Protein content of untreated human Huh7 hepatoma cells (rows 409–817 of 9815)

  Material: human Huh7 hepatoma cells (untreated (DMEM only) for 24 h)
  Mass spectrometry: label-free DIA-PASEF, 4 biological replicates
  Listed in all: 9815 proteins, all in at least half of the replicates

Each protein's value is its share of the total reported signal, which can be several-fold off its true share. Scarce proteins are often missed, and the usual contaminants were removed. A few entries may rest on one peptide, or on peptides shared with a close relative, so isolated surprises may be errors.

| rank | gene name | accession | abundance (%) |
| --- | --- | --- | --- |
| 409 | SFXN1 | Q9H9B4 | 0.05 |
| 410 | LMNA | P02545 | 0.05 |
| 411 | NDUFS3 | O75489 | 0.049 |
| 412 | PABPC1 | P11940 | 0.049 |
| 413 | PSMD3 | O43242 | 0.049 |
| 414 | EIF2S1 | P05198 | 0.049 |
| 415 | MCM7 | P33993 | 0.049 |
| 416 | YWHAH | Q04917 | 0.049 |
| 417 | ARCN1 | P48444 | 0.049 |
| 418 | RPL3 | P39023 | 0.049 |
| 419 | RAB2A | P61019 | 0.049 |
| 420 | LIN28B | Q6ZN17 | 0.049 |
| 421 | CTSD | P07339 | 0.049 |
| 422 | ACO2 | Q99798 | 0.049 |
| 423 | RPL21 | P46778 | 0.048 |
| 424 | TXNDC12 | O95881 | 0.048 |
| 425 | FAU | P62861 | 0.048 |
| 426 | ADSL | P30566 | 0.048 |
| 427 | PDLIM7 | Q9NR12 | 0.048 |
| 428 | ALYREF | Q86V81 | 0.048 |
| 429 | SSR4 | P51571 | 0.048 |
| 430 | COX5B | P10606 | 0.048 |
| 431 | EIF3I | Q13347 | 0.048 |
| 432 | EIF3G | O75821 | 0.047 |
| 433 | ESYT1 | Q9BSJ8 | 0.047 |
| 434 | HNRNPUL2 | Q1KMD3 | 0.047 |
| 435 | CACYBP | Q9HB71 | 0.047 |
| 436 | MYH14 | Q7Z406 | 0.047 |
| 437 | RPS26 | P62854 | 0.047 |
| 438 | ECHS1 | P30084 | 0.047 |
| 439 | DYNLL1 | P63167 | 0.047 |
| 440 | PTPA | Q15257 | 0.047 |
| 441 | IQGAP1 | P46940 | 0.047 |
| 442 | ACAA1 | P09110 | 0.047 |
| 443 | SEPTIN2 | Q15019 | 0.046 |
| 444 | PSPH | P78330 | 0.046 |
| 445 | SNRNP200 | O75643 | 0.046 |
| 446 | NOP2 | P46087 | 0.046 |
| 447 | TECR | Q9NZ01 | 0.046 |
| 448 | LRRC59 | Q96AG4 | 0.046 |
| 449 | DNAJA1 | P31689 | 0.046 |
| 450 | SNRNP70 | P08621 | 0.046 |
| 451 | ATP5MG | O75964 | 0.046 |
| 452 | PUF60 | Q9UHX1 | 0.046 |
| 453 | PFDN5 | Q99471 | 0.046 |
| 454 | G6PD | P11413 | 0.046 |
| 455 | HSD17B10 | Q99714 | 0.046 |
| 456 | COX7A2 | P14406 | 0.046 |
| 457 | SCARB1 | Q8WTV0 | 0.046 |
| 458 | NANS | Q9NR45 | 0.046 |
| 459 | SSR1 | P43307 | 0.046 |
| 460 | IPO7 | O95373 | 0.046 |
| 461 | OSBP | P22059 | 0.045 |
| 462 | HADHB | P55084 | 0.045 |
| 463 | NSFL1C | Q9UNZ2 | 0.045 |
| 464 | COPG1 | Q9Y678 | 0.045 |
| 465 | RPL10 | P27635 | 0.045 |
| 466 | RAB10 | P61026 | 0.045 |
| 467 | ANP32A | P39687 | 0.045 |
| 468 | FKBP2 | P26885 | 0.045 |
| 469 | FKBP11 | Q9NYL4 | 0.045 |
| 470 | UBE2V1 | Q13404 | 0.045 |
| 471 | CRKL | P46109 | 0.045 |
| 472 | VSNL1 | P62760 | 0.045 |
| 473 | ARMT1 | Q9H993 | 0.045 |
| 474 | CBX5 | P45973 | 0.045 |
| 475 | EIF4G2 | P78344 | 0.044 |
| 476 | LMNB2 | Q03252 | 0.044 |
| 477 | SNU13 | P55769 | 0.044 |
| 478 | CAPZA2 | P47755 | 0.044 |
| 479 | EIF6 | P56537 | 0.044 |
| 480 | RBM39 | Q14498 | 0.044 |
| 481 | COX4I1 | P13073 | 0.044 |
| 482 | MGST2 | Q99735 | 0.044 |
| 483 | HGD | Q93099 | 0.044 |
| 484 | RPL27 | P61353 | 0.044 |
| 485 | GCN1 | Q92616 | 0.044 |
| 486 | HMGB1 | P09429 | 0.044 |
| 487 | BANF1 | O75531 | 0.044 |
| 488 | CSRP2 | Q16527 | 0.044 |
| 489 | XRN2 | Q9H0D6 | 0.044 |
| 490 | USP5 | P45974 | 0.044 |
| 491 | MCM2 | P49736 | 0.043 |
| 492 | DUSP3 | P51452 | 0.043 |
| 493 | WDR77 | Q9BQA1 | 0.043 |
| 494 | CAPZB | P47756 | 0.043 |
| 495 | HYOU1 | Q9Y4L1 | 0.043 |
| 496 | SURF1 | Q15526 | 0.043 |
| 497 | GPI | P06744 | 0.043 |
| 498 | COPZ1 | P61923 | 0.043 |
| 499 | DPYSL2 | Q16555 | 0.043 |
| 500 | PAFAH1B1 | P43034 | 0.043 |
| 501 | PYGB | P11216 | 0.043 |
| 502 | G3BP1 | Q13283 | 0.043 |
| 503 | IPO5 | O00410 | 0.043 |
| 504 | PPID | Q08752 | 0.043 |
| 505 | MTHFD1 | P11586 | 0.043 |
| 506 | XPO1 | O14980 | 0.043 |
| 507 | ACTR2 | P61160 | 0.043 |
| 508 | RUVBL2 | Q9Y230 | 0.042 |
| 509 | TJP2 | Q9UDY2 | 0.042 |
| 510 | ACP1 | P24666 | 0.042 |
| 511 | TALDO1 | P37837 | 0.042 |
| 512 | TBCA | O75347 | 0.042 |
| 513 | PDHB | P11177 | 0.042 |
| 514 | CYB5B | O43169 | 0.042 |
| 515 | MOGS | Q13724 | 0.042 |
| 516 | DHCR7 | Q9UBM7 | 0.042 |
| 517 | GFPT1 | Q06210 | 0.042 |
| 518 | NPEPPS | P55786 | 0.042 |
| 519 | HSPA1L | P34931 | 0.042 |
| 520 | LMAN2 | Q12907 | 0.041 |
| 521 | HNRNPL | P14866 | 0.041 |
| 522 | RPL32 | P62910 | 0.041 |
| 523 | DDX3X | O00571 | 0.041 |
| 524 | RPL30 | P62888 | 0.041 |
| 525 | S100P | P25815 | 0.041 |
| 526 | PGM3 | O95394 | 0.041 |
| 527 | GAMT | Q14353 | 0.041 |
| 528 | OLA1 | Q9NTK5 | 0.041 |
| 529 | IMMT | Q16891 | 0.041 |
| 530 | HNRNPH3 | P31942 | 0.041 |
| 531 | S100A13 | Q99584 | 0.041 |
| 532 | DDB1 | Q16531 | 0.041 |
| 533 | MAT2A | P31153 | 0.041 |
| 534 | PCYT2 | Q99447 | 0.041 |
| 535 | PSME3 | P61289 | 0.041 |
| 536 | DARS1 | P14868 | 0.041 |
| 537 | HADHA | P40939 | 0.04 |
| 538 | ATP2B1 | P20020 | 0.04 |
| 539 | EPRS1 | P07814 | 0.04 |
| 540 | SCP2 | P22307 | 0.04 |
| 541 | NASP | P49321 | 0.04 |
| 542 | ZNF326 | Q5BKZ1 | 0.04 |
| 543 | DHCR24 | Q15392 | 0.04 |
| 544 | GSN | P06396 | 0.04 |
| 545 | EIF2S2 | P20042 | 0.04 |
| 546 | PSMC2 | P35998 | 0.04 |
| 547 | GSR | P00390 | 0.04 |
| 548 | SUGT1 | Q9Y2Z0 | 0.04 |
| 549 | LETM1 | O95202 | 0.04 |
| 550 | OPLAH | O14841 | 0.04 |
| 551 | COL18A1 | P39060 | 0.04 |
| 552 | VAPA | Q9P0L0 | 0.04 |
| 553 | ACTG1 | P63261 | 0.04 |
| 554 | SKP1 | P63208 | 0.04 |
| 555 | EIF3A | Q14152 | 0.04 |
| 556 | TPD52L2 | O43399 | 0.04 |
| 557 | CTNND1 | O60716 | 0.039 |
| 558 | TOMM22 | Q9NS69 | 0.039 |
| 559 | BUB3 | O43684 | 0.039 |
| 560 | ACAT1 | P24752 | 0.039 |
| 561 | RAB17 | Q9H0T7 | 0.039 |
| 562 | HNRNPA0 | Q13151 | 0.039 |
| 563 | TPT1 | P13693 | 0.039 |
| 564 | RCC1 | P18754 | 0.039 |
| 565 | SQSTM1 | Q13501 | 0.039 |
| 566 | H2AX | P16104 | 0.039 |
| 567 | EPB41L2 | O43491 | 0.039 |
| 568 | EHD4 | Q9H223 | 0.039 |
| 569 | FKBP4 | Q02790 | 0.039 |
| 570 | NAPA | P54920 | 0.039 |
| 571 | H2AZ1/H2AZ2 | P0C0S5 | 0.039 |
| 572 | RPL31 | P62899 | 0.039 |
| 573 | SEC23A | Q15436 | 0.039 |
| 574 | GLUD1 | P00367 | 0.039 |
| 575 | RPS5 | P46782 | 0.038 |
| 576 | RAB14 | P61106 | 0.038 |
| 577 | DYNLRB1 | Q9NP97 | 0.038 |
| 578 | EIF4B | P23588 | 0.038 |
| 579 | PAK2 | Q13177 | 0.038 |
| 580 | ELAVL1 | Q15717 | 0.038 |
| 581 | NUDT21 | O43809 | 0.038 |
| 582 | AP1B1 | Q10567 | 0.038 |
| 583 | ARPC4 | P59998 | 0.038 |
| 584 | OAT | P04181 | 0.038 |
| 585 | EHD1 | Q9H4M9 | 0.038 |
| 586 | AGPS | O00116 | 0.038 |
| 587 | SRP9 | P49458 | 0.038 |
| 588 | PRPF19 | Q9UMS4 | 0.038 |
| 589 | PSMC5 | P62195 | 0.038 |
| 590 | CDV3 | Q9UKY7 | 0.038 |
| 591 | EPHX1 | P07099 | 0.038 |
| 592 | CSE1L | P55060 | 0.038 |
| 593 | PABPC4 | Q13310 | 0.038 |
| 594 | FDPS | P14324 | 0.038 |
| 595 | ACTR3 | P61158 | 0.037 |
| 596 | HNRNPF | P52597 | 0.037 |
| 597 | RTRAF | Q9Y224 | 0.037 |
| 598 | UGP2 | Q16851 | 0.037 |
| 599 | CNN2 | Q99439 | 0.037 |
| 600 | SEC24D | O94855 | 0.037 |
| 601 | SUPT16H | Q9Y5B9 | 0.037 |
| 602 | RBM14 | Q96PK6 | 0.037 |
| 603 | AIMP1 | Q12904 | 0.037 |
| 604 | PSMD2 | Q13200 | 0.037 |
| 605 | DNM1L | O00429 | 0.037 |
| 606 | SEC24C | P53992 | 0.037 |
| 607 | SF3B1 | O75533 | 0.037 |
| 608 | NIPSNAP1 | Q9BPW8 | 0.037 |
| 609 | RAD23B | P54727 | 0.037 |
| 610 | QARS1 | P47897 | 0.037 |
| 611 | LONP1 | P36776 | 0.037 |
| 612 | OSTC | Q9NRP0 | 0.037 |
| 613 | SF3A1 | Q15459 | 0.037 |
| 614 | ANXA4 | P09525 | 0.036 |
| 615 | AP3D1 | O14617 | 0.036 |
| 616 | SLC39A14 | Q15043 | 0.036 |
| 617 | SLC25A5 | P05141 | 0.036 |
| 618 | H1-1 | Q02539 | 0.036 |
| 619 | NUDT5 | Q9UKK9 | 0.036 |
| 620 | COPB2 | P35606 | 0.036 |
| 621 | STRN3 | Q13033 | 0.036 |
| 622 | SPCS2 | Q15005 | 0.036 |
| 623 | TES | Q9UGI8 | 0.036 |
| 624 | PPP1CA | P62136 | 0.036 |
| 625 | DDX42 | Q86XP3 | 0.036 |
| 626 | DDX1 | Q92499 | 0.036 |
| 627 | DEK | P35659 | 0.036 |
| 628 | DNAJC16 | Q9Y2G8 | 0.036 |
| 629 | HMGB2 | P26583 | 0.036 |
| 630 | JPT2 | Q9H910 | 0.036 |
| 631 | FUBP3 | Q96I24 | 0.036 |
| 632 | CNDP2 | Q96KP4 | 0.036 |
| 633 | PDAP1 | Q13442 | 0.036 |
| 634 | TMX1 | Q9H3N1 | 0.036 |
| 635 | PFDN2 | Q9UHV9 | 0.035 |
| 636 | MSTO1 | Q9BUK6 | 0.035 |
| 637 | AP1M1 | Q9BXS5 | 0.035 |
| 638 | PSMB5 | P28074 | 0.035 |
| 639 | COPA | P53621 | 0.035 |
| 640 | NDUFV2 | P19404 | 0.035 |
| 641 | PRPF8 | Q6P2Q9 | 0.035 |
| 642 | PFDN6 | O15212 | 0.035 |
| 643 | GLOD4 | Q9HC38 | 0.035 |
| 644 | RSL1D1 | O76021 | 0.035 |
| 645 | BCLAF1 | Q9NYF8 | 0.035 |
| 646 | RALY | Q9UKM9 | 0.035 |
| 647 | IQGAP2 | Q13576 | 0.035 |
| 648 | PSMC6 | P62333 | 0.035 |
| 649 | CARHSP1 | Q9Y2V2 | 0.035 |
| 650 | ADSS2 | P30520 | 0.035 |
| 651 | NSDHL | Q15738 | 0.035 |
| 652 | PSMA3 | P25788 | 0.035 |
| 653 | TXNDC17 | Q9BRA2 | 0.035 |
| 654 | HNRNPR | O43390 | 0.035 |
| 655 | TMEM43 | Q9BTV4 | 0.035 |
| 656 | LARS1 | Q9P2J5 | 0.035 |
| 657 | GGH | Q92820 | 0.035 |
| 658 | SEPTIN7 | Q16181 | 0.035 |
| 659 | YBX3 | P16989 | 0.035 |
| 660 | KIF5B | P33176 | 0.035 |
| 661 | PTMA | P06454 | 0.035 |
| 662 | DLD | P09622 | 0.035 |
| 663 | CNPY2 | Q9Y2B0 | 0.035 |
| 664 | ATP5F1D | P30049 | 0.035 |
| 665 | MTA2 | O94776 | 0.034 |
| 666 | NAA50 | Q9GZZ1 | 0.034 |
| 667 | ATP5PO | P48047 | 0.034 |
| 668 | BAG2 | O95816 | 0.034 |
| 669 | DNAJB1 | P25685 | 0.034 |
| 670 | PSMD5 | Q16401 | 0.034 |
| 671 | ENAH | Q8N8S7 | 0.034 |
| 672 | SURF4 | O15260 | 0.034 |
| 673 | FTH1 | P02794 | 0.034 |
| 674 | FBL | P22087 | 0.034 |
| 675 | CNIH4 | Q9P003 | 0.034 |
| 676 | RPL14 | P50914 | 0.034 |
| 677 | ANP32E | Q9BTT0 | 0.034 |
| 678 | CLU | P10909 | 0.034 |
| 679 | CYB5R3 | P00387 | 0.034 |
| 680 | AKR1A1 | P14550 | 0.034 |
| 681 | CAPG | P40121 | 0.034 |
| 682 | KPNA3 | O00505 | 0.034 |
| 683 | ANP32B | Q92688 | 0.034 |
| 684 | TOMM34 | Q15785 | 0.034 |
| 685 | NDUFB9 | Q9Y6M9 | 0.034 |
| 686 | COX5A | P20674 | 0.034 |
| 687 | GRHPR | Q9UBQ7 | 0.034 |
| 688 | ADH5 | P11766 | 0.034 |
| 689 | UBE2K | P61086 | 0.034 |
| 690 | GART | P22102 | 0.034 |
| 691 | DAD1 | P61803 | 0.034 |
| 692 | SEC61G | P60059 | 0.033 |
| 693 | BAX | Q07812 | 0.033 |
| 694 | PPM1G | O15355 | 0.033 |
| 695 | TIMM44 | O43615 | 0.033 |
| 696 | MVD | P53602 | 0.033 |
| 697 | EIF3E | P60228 | 0.033 |
| 698 | NEU1 | Q99519 | 0.033 |
| 699 | RANBP2 | P49792 | 0.033 |
| 700 | THOP1 | P52888 | 0.033 |
| 701 | PSMD11 | O00231 | 0.033 |
| 702 | ITGA1 | P56199 | 0.033 |
| 703 | MRPL12 | P52815 | 0.033 |
| 704 | SARNP | P82979 | 0.033 |
| 705 | RPL38 | P63173 | 0.033 |
| 706 | CBX3 | Q13185 | 0.033 |
| 707 | MYO1B | O43795 | 0.033 |
| 708 | CLIC4 | Q9Y696 | 0.033 |
| 709 | AIP | O00170 | 0.033 |
| 710 | SMTN | P53814 | 0.033 |
| 711 | BOP1 | Q14137 | 0.033 |
| 712 | ARHGAP5 | Q13017 | 0.033 |
| 713 | ITGAV | P06756 | 0.033 |
| 714 | HSD17B4 | P51659 | 0.033 |
| 715 | ATP5MF | P56134 | 0.033 |
| 716 | FH | P07954 | 0.033 |
| 717 | PSMD13 | Q9UNM6 | 0.033 |
| 718 | CYCS | P99999 | 0.032 |
| 719 | PSMB6 | P28072 | 0.032 |
| 720 | SF3B6 | Q9Y3B4 | 0.032 |
| 721 | HINT1 | P49773 | 0.032 |
| 722 | A1CF | Q9NQ94 | 0.032 |
| 723 | UBAP2L | Q14157 | 0.032 |
| 724 | GSTM3 | P21266 | 0.032 |
| 725 | LAMC1 | P11047 | 0.032 |
| 726 | ATP1B3 | P54709 | 0.032 |
| 727 | RPL28 | P46779 | 0.032 |
| 728 | NUP93 | Q8N1F7 | 0.032 |
| 729 | PREP | P48147 | 0.032 |
| 730 | RTCB | Q9Y3I0 | 0.032 |
| 731 | HEXB | P07686 | 0.032 |
| 732 | SEC31A | O94979 | 0.032 |
| 733 | STAT1 | P42224 | 0.032 |
| 734 | TBCB | Q99426 | 0.032 |
| 735 | PSMC1 | P62191 | 0.032 |
| 736 | PCMT1 | P22061 | 0.032 |
| 737 | PSMD7 | P51665 | 0.032 |
| 738 | PSMD8 | P48556 | 0.032 |
| 739 | DYNC1LI1 | Q9Y6G9 | 0.032 |
| 740 | LMO7 | Q8WWI1 | 0.031 |
| 741 | CCS | O14618 | 0.031 |
| 742 | PYM1 | Q9BRP8 | 0.031 |
| 743 | NT5DC1 | Q5TFE4 | 0.031 |
| 744 | FLOT2 | Q14254 | 0.031 |
| 745 | NDUFA13 | Q9P0J0 | 0.031 |
| 746 | GTF2I | P78347 | 0.031 |
| 747 | PROM1 | O43490 | 0.031 |
| 748 | MCM4 | P33991 | 0.031 |
| 749 | NAXE | Q8NCW5 | 0.031 |
| 750 | UFM1 | P61960 | 0.031 |
| 751 | UBE2I | P63279 | 0.031 |
| 752 | COLGALT1 | Q8NBJ5 | 0.031 |
| 753 | OTUB1 | Q96FW1 | 0.031 |
| 754 | PSMA1 | P25786 | 0.031 |
| 755 | SOD2 | P04179 | 0.031 |
| 756 | RRS1 | Q15050 | 0.031 |
| 757 | NKTR | P30414 | 0.031 |
| 758 | TMED5 | Q9Y3A6 | 0.031 |
| 759 | EIF3F | O00303 | 0.031 |
| 760 | MAOB | P27338 | 0.03 |
| 761 | ECH1 | Q13011 | 0.03 |
| 762 | CSTB | P04080 | 0.03 |
| 763 | RPS29 | P62273 | 0.03 |
| 764 | PSME2 | Q9UL46 | 0.03 |
| 765 | RIC1 | Q4ADV7 | 0.03 |
| 766 | RNH1 | P13489 | 0.03 |
| 767 | FLII | Q13045 | 0.03 |
| 768 | NUP205 | Q92621 | 0.03 |
| 769 | RPL26 | P61254 | 0.03 |
| 770 | CDC37 | Q16543 | 0.03 |
| 771 | METAP2 | P50579 | 0.03 |
| 772 | U2AF1 | Q01081 | 0.03 |
| 773 | MT-ATP6 | P00846 | 0.03 |
| 774 | RBM8A | Q9Y5S9 | 0.03 |
| 775 | RUFY2 | Q8WXA3 | 0.03 |
| 776 | PFAS | O15067 | 0.03 |
| 777 | POR | P16435 | 0.03 |
| 778 | PFDN1 | O60925 | 0.03 |
| 779 | TXNRD1 | Q16881 | 0.03 |
| 780 | ACSL4 | O60488 | 0.03 |
| 781 | ACIN1 | Q9UKV3 | 0.03 |
| 782 | SULT2A1 | Q06520 | 0.029 |
| 783 | DECR1 | Q16698 | 0.029 |
| 784 | PSMC4 | P43686 | 0.029 |
| 785 | MAL2 | Q969L2 | 0.029 |
| 786 | TNPO1 | Q92973 | 0.029 |
| 787 | CDK1 | P06493 | 0.029 |
| 788 | SPR | P35270 | 0.029 |
| 789 | RPL35 | P42766 | 0.029 |
| 790 | MYBBP1A | Q9BQG0 | 0.029 |
| 791 | PRXL2A | Q9BRX8 | 0.029 |
| 792 | PDHA1 | P08559 | 0.029 |
| 793 | RPL36 | Q9Y3U8 | 0.029 |
| 794 | ARHGAP18 | Q8N392 | 0.029 |
| 795 | PNP | P00491 | 0.029 |
| 796 | COPE | O14579 | 0.029 |
| 797 | LMAN1 | P49257 | 0.029 |
| 798 | NMT1 | P30419 | 0.029 |
| 799 | RPS27L | Q71UM5 | 0.029 |
| 800 | LARP1 | Q6PKG0 | 0.029 |
| 801 | APOE | P02649 | 0.029 |
| 802 | FKBP10 | Q96AY3 | 0.029 |
| 803 | VPS29 | Q9UBQ0 | 0.029 |
| 804 | ACOT7 | O00154 | 0.029 |
| 805 | GRIK2 | Q13002 | 0.029 |
| 806 | ICAM1 | P05362 | 0.029 |
| 807 | FSCN1 | Q16658 | 0.029 |
| 808 | RBM12 | Q9NTZ6 | 0.029 |
| 809 | SYAP1 | Q96A49 | 0.029 |
| 810 | FUS | P35637 | 0.029 |
| 811 | TM9SF4 | Q92544 | 0.029 |
| 812 | DNAJB11 | Q9UBS4 | 0.029 |
| 813 | ASNS | P08243 | 0.029 |
| 814 | SRSF5 | Q13243 | 0.029 |
| 815 | LPP | Q93052 | 0.029 |
| 816 | ANXA11 | P50995 | 0.029 |
| 817 | VAT1 | Q99536 | 0.029 |